CSK Tyrosine-protein kinase, Felis catus

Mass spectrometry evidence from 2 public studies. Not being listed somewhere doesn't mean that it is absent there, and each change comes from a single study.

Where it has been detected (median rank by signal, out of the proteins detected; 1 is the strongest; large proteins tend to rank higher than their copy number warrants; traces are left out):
  renal medulla [#960 of 2400 (1 study)]
  blood serum [#810 of 1600 (1 study)]
  renal cortex [#1400 of 2600 (1 study)]